## Mus musculus Cyp2e1, Cytochrome P450 2E1 [Q05421]

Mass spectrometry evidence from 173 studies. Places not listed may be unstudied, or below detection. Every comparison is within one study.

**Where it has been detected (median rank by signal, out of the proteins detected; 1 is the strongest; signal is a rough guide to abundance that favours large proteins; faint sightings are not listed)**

  gonadal adipose tissue	rank 67 of 6400 (1 study)
  gonadal white adipose tissue	rank 57 of 1000 (1 study)
  hepatocytes	rank 110 of 3900 (5 studies, 64 to 470)
  liver	rank 150 of 4500 (97 studies, middle half 100 to 210)
  primary hepatocytes	rank 230 of 4900 (2 studies, 210 to 250)
  subcutaneous white adipose tissue	rank 260 of 6100 (3 studies, 210 to 460)
  adipose tissue	rank 320 of 6500 (1 study)
  subcutaneous adipose tissue	rank 500 of 6200 (2 studies, 400 to 600)
  visceral adipose tissue	rank 540 of 6300 (2 studies, 460 to 620)
  kidney tubules	rank 630 of 6100 (2 studies, 600 to 650)
  liver-recruited macrophages	rank 760 of 4600 (1 study)
  epididymal white adipose tissue	rank 780 of 4800 (5 studies, 130 to 1100)
  tendon	rank 720 of 3600 (1 study)
  kidney	rank 1100 of 5100 (19 studies, middle half 870 to 1500)
  quadriceps muscle	rank 1200 of 3100 (1 study)
  gonadal white adipocytes	rank 1900 of 7600 (1 study)
  kidney glomerulus	rank 2100 of 8800 (1 study)
  thoracic aorta	rank 2200 of 7900 (1 study)
  brown adipose tissue	rank 2000 of 4700 (8 studies, middle half 1200 to 2100)
  superior mesenteric artery	rank 1500 of 2400 (1 study)
  liver sinusoidal endothelial cells	rank 2600 of 6500 (1 study)
  glomeruli	rank 3200 of 9700 (1 study)
  RAW264.7 cells (Mus musculus with Streptococcus suis)	rank 1700 of 2800 (1 study)
  large intestine	rank 2800 of 7300 (1 study)
  aorta	rank 2300 of 4000 (2 studies, 2200 to 2300)
  heart	rank 2500 of 4600 (2 studies, 1900 to 3200)
  sciatic nerve	rank 3300 of 7000 (3 studies, 1700 to 3900)
  gastric epithelial cells	rank 2700 of 4400 (1 study)
  diaphragm	rank 3300 of 6100 (1 study)
  liver endothelial cells	rank 2700 of 4100 (1 study)
  IMG microglial cells	rank 4300 of 8300 (1 study)
  skeletal muscle	rank 4200 of 6200 (2 studies, 2400 to 5900)
  mammary xenograft tumor (Homo sapiens with Mus musculus)	rank 5200 of 8100 (1 study)
  lung	rank 5500 of 8500 (2 studies, 4600 to 6300)

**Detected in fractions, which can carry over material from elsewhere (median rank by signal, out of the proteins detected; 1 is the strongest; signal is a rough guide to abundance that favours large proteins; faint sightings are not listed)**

  adipocytes, extracellular vesicles	rank 8 of 1800 (1 study)
  liver, membranes	rank 73 of 3500 (1 study)
  liver, nuclear extract	rank 110 of 6500 (1 study)
  liver, cytoplasm	rank 140 of 6600 (1 study)
  kidney, integral membranes	rank 97 of 1700 (1 study)
  primary hepatocytes, insoluble fraction	rank 140 of 2200 (1 study)
  liver, mitochondria	rank 160 of 1600 (7 studies, 29 to 200)
  liver, post-nuclear supernatant	rank 250 of 3800 (1 study)
  liver, extracellular matrix	rank 360 of 2800 (1 study)
  liver, nucleus	rank 380 of 2800 (1 study)
  liver, extracellular vesicles	rank 320 of 1400 (1 study)
  urinary bladder, integral membranes	rank 450 of 1800 (1 study)
  kidney, nuclear extract	rank 1600 of 7200 (1 study)

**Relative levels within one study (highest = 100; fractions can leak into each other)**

  liver 100, kidney 14, brain 8
  liver 100, kidney 23, brain 11
  gonadal adipose tissue 100, liver 50, subcutaneous white adipose tissue 35, kidney 12, down to large intestine 2
  sciatic nerve 100, paw skin 7
  fractions of neural stem cells: nucleus 100, cytosol 39, whole 26

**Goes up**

  liver of male C57BL/6 mice; NPLC0393 vs no NPLC0393, both with CCl4: 2.4× (n=3)
  liver tissue of adult male C57BL/6N mice on a high-fat diet vs liver tissue of adult male C57BL/6N mice on a chow diet; high-fat diet vs chow diet, both vehicle-treated: 1.5× (n=3)
  liver of adult male C57BL/6J mice; high-fat diet vs normal chow diet: 1.8× (n=2)
  liver of adult male B6129SF1/J mice; Western diet with sugar water vs low-fat control diet: 3.1× (n=10)
  cytoplasmic fraction of livers from 3-month-old C57BL/6 mice; p62 S351A knock-in vs p62 wild type, both with hepatocyte Atg7 knockout: 2.8×
  cytoplasmic fraction of livers from 3-month-old C57BL/6 mice; p62 T352A knock-in vs p62 wild type, both with hepatocyte Atg7 knockout: 4.5×
  liver of mice; high-fat diet vs low-fat diet: 1.7× (n=5)
  pancreas of mice; cerulein-induced acute pancreatitis vs sham: 2.2× (n=6)
  primary hepatocytes isolated from liver of adult male C57BL/6NTac mice and 2D-cultured vs liver of adult male C57BL/6NTac mice; 24 h 2D culture of primary hepatocytes vs whole liver: 3.3× (n=8)
  sciatic nerve of C57BL/6J mice; 14-week-old vs 4-week-old females: 2.3× (n=3)
  back skin of adult mice; imiquimod with vehicle gel vs vehicle gel only: 1.7× (n=6)
  back skin of adult mice; zileuton vs vehicle gel, both with imiquimod: 2.3× (n=6)
  back skin of adult mice; cligosiban vs vehicle gel, both with imiquimod: 2.3× (n=6)

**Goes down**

  adipocyte-derived extracellular vesicles from epididymal white adipose tissue of male C57BL/6J mice, isolated by ultracentrifugation; obese vs lean mice, ultracentrifugation-isolated AdEVs: 64× (n=4)
  adipocyte-derived extracellular vesicles from epididymal white adipose tissue of male C57BL/6J mice, isolated by size-exclusion chromatography; obese vs lean mice, SEC-isolated AdEVs: 42× (n=4)
  interscapular brown adipose tissue of mice; high-fat diet vs normal chow diet: 12× (n=4)
  brown adipose tissue of adult male C57BL/6J mice; diet-induced obesity (high-fat diet) vs normal chow control: 2.8× (n=6)
  epididymal visceral white adipose tissue of mice; 8 weeks high-fat diet vs 8 weeks regular chow: quantified only in chow 8 wk (n=5)
  epididymal visceral white adipose tissue of mice; 4 weeks high-fat diet then 4 weeks chow vs 8 weeks regular chow: quantified only in chow 8 wk (n=5)
  inguinal white adipose tissue of adult male C57BL/6J mice; high-fat diet-induced obesity vs chow-fed control: 3.6× (n=5)
  kidney of adult mice; unilateral ureteral obstruction vs sham operation: 14× (n=5)
  mitochondria isolated from liver of adult C3H/HeJ mice; DEN-induced tumor vs saline-treated liver: 6.7× (n=8)
  mitochondria isolated from liver of adult C3H/HeJ mice; DEN-induced tumor vs nontumor tissue of DEN-treated mice: 4.7× (n=9)
  livers of 5-week-old HyD-LIR flox/flox mice; hepatocyte-specific HyD-LIR-Venus expression (Alb-Cre) vs HyD-LIR flox/flox control without Cre: 2.5×
  liver of C57BL/6N-background mice; Apc/Smad4 intestinal cancer cachexia vs wild-type littermates, females: 2.6× (n=2)
  liver of C57BL/6N-background mice; Apc/Smad4 intestinal cancer cachexia vs wild-type littermates, males: 2× (n=2)
  liver of BALB/c nude mice; SEKI melanoma xenograft cachexia vs tumour-free controls, females: 2.2× (n=2)
  liver of BALB/c nude mice; SEKI melanoma xenograft cachexia vs tumour-free controls, males: 1.6× (n=2)
  liver of male C57BL/6 mice; CCl4 vs olive oil control: 4× (n=3)
  liver of LAP-tTA/tetO-MYC mice; MYC-driven hepatocellular carcinoma (MYC on) vs normal liver (MYC off): 3.3× (n=9)
  liver of mice; HPRT1 DsiRNA lipid nanoparticles vs no lipid nanoparticles, wild type: 2.3× (n=3)
  liver of mice; HPRT1 DsiRNA lipid nanoparticles vs no lipid nanoparticles, LDLR knockout: 2.3× (n=3)
  livers of adult female mice after 24 h fasting; hepatocyte Tsc1 knockout with RagA GTP vs wild type: 2.7× (n=4)
  peptidisc membrane protein library from liver of mice; high-fat diet with ethanol in drinking water vs untreated: 1.7× (n=3)
  liver of mice; liver-specific Lonp1 knockout vs wild type: 1.9× (n=3)
  cytoplasmic fraction of livers from 3-month-old C57BL/6 mice; hepatocyte-specific Atg7 knockout vs control: 3.2×
  liver of mice; long-acting glucagon analogue vs vehicle, chow diet: 3.5× (n=4)
  liver of mice; long-acting glucagon analogue vs vehicle, wild type on high-fat diet: 2.8× (n=4)
  sciatic nerve of 4-week-old male mice; spared nerve injury vs sham surgery, 14 days after: 1.8× (n=6)
  subcutaneous white adipose tissue of adult male C57BL/6 mice; high-fat diet vs control diet: 2.1× (n=6)
  superior mesenteric artery of 14-week-old mice; smooth muscle-specific LRP1 knockout vs wild type: quantified only in wild type (n=4)
  visceral white adipose tissue of adult male C57BL/6 mice; high-fat diet vs control diet: 5.3× (n=6)
  visceral white adipose tissue of adult male C57BL/6 mice; high-fat diet in low responders vs control diet: 2.2× (n=6)

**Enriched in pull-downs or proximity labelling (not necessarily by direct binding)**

  anti-CerS2 immunoprecipitates from liver of mice; anti-CerS2 immunoprecipitation from wild-type vs CerS2-null liver: 2.2× (n=9)
  sciatic nerve axoplasm of mice, pulled down with biotinylated RNA; B2 SINE 3' fragment RNA pull-down vs biotin-only pull-down: 2.3× (n=3)

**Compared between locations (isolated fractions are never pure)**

  Mus musculus ribosomes; kidney vs liver: quantified only in Liver (n=4)
  Mus musculus; kidney vs brain: 1.7× higher (n=2)
  Mus musculus; kidney vs brain: 2.1× higher (n=2)
  Mus musculus nuclear extract; kidney vs liver, ZT4: 21× lower (n=3)
  Mus musculus nuclear extract; kidney vs liver, ZT7: 16× lower (n=3)
  Mus musculus nuclear extract; kidney vs liver, ZT10: 55× lower (n=3)
  hepatocytes sorted by CD73 and E-cadherin from mouse liver; lobule layer 8 vs lobule layer 1: 54× lower (n=5)
  Mus musculus; liver vs brain: 12× higher (n=2)
  Mus musculus; liver vs brain: 9.3× higher (n=2)
  Mus musculus membranes; lung vs liver: quantified only in Liver untreated (n=3)
  Mus musculus nuclear extract; lung vs liver, ZT7: 190× lower (n=3)
  Mus musculus nuclear extract; lung vs liver, ZT10: 230× lower (n=3)
  mouse neural stem cells; nucleus vs whole cell input: 3.2× higher (n=4)
  mouse neural stem cells; nucleus vs cytosol: 2.4× higher (n=4)
  soleus muscle of mice, dissected into parts; tendon vs central muscle: quantified only in tendon (n=4)
  soleus muscle of mice, dissected into parts; tendon vs muscle-tendon junction: 27× higher (n=4)

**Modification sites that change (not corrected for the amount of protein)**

  K428 ubiquitination (K-ε-GG remnant) (Q05421): liver of mice; high-fat diet vs low-fat diet: 2.8× higher (n=5)